# TG 18:2_32:2

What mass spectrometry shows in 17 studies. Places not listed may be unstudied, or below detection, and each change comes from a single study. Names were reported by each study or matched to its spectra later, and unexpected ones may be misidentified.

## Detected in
blood plasma (Homo sapiens)	4 studies
liver (Mus musculus)	2 studies
blood serum (Bos taurus)	1 study
blood serum (Homo sapiens)	1 study
adipose stem cells (Homo sapiens)	1 study
umbilical cord blood plasma (Homo sapiens)	1 study
MCF-7 cells (Homo sapiens)	1 study
T-47D cells (Homo sapiens)	1 study
A549 cells (Homo sapiens)	1 study
liver tumor (Mus musculus)	1 study
blood plasma (Mus musculus)	1 study
white adipose tissue (Myotis lucifugus)	1 study
liver (Rattus norvegicus)	1 study

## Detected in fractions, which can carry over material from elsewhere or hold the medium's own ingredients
SH-SY5Y cells, endolysosomes (Homo sapiens)	1 study

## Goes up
long-chain triglyceride ketogenic diet vs control diet — plasma of mice bearing A375 human melanoma xenografts — 2.5× (n=11)
LCT-MCT ketogenic diet vs control diet — plasma of mice bearing A375 human melanoma xenografts — 1.8× (n=10)
long-chain triglyceride ketogenic diet vs control diet — plasma of mice bearing WM3000 human melanoma xenografts — 4.4× (n=12)
LCT-MCT ketogenic diet vs control diet — plasma of mice bearing WM3000 human melanoma xenografts — 4× (n=12)
long-chain triglyceride ketogenic diet vs control diet — plasma of mice bearing WM47 human melanoma xenografts — 2.4× (n=7)
TLR2 ligand (48 h) vs no ligand, both preloaded with acetylated LDL — bone marrow-derived macrophages from male C57BL/6J mice — 2.3× (n=4)
TLR3 ligand (48 h) vs no ligand, both preloaded with acetylated LDL — bone marrow-derived macrophages from male C57BL/6J mice — 6.8× (n=4)
TLR4 ligand (48 h) vs no ligand, both preloaded with acetylated LDL — bone marrow-derived macrophages from male C57BL/6J mice — 23× (n=4)
TLR7 ligand (48 h) vs no ligand, both preloaded with acetylated LDL — bone marrow-derived macrophages from male C57BL/6J mice — 17× (n=4)
TLR9 ligand (48 h) vs no ligand, both preloaded with acetylated LDL — bone marrow-derived macrophages from male C57BL/6J mice — 3.2× (n=4)
high fat diet vs control diet, both PBS injected — liver of adult male C57BL/6N mice — 2.8× (n=4)
giredestrant plus palbociclib (7 days) vs DMSO — human MCF-7 breast cancer cells — 1.7× (n=4)

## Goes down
chronic 10% CCl4 vs olive oil control — liver of adult male mice — 1.6× (n=6)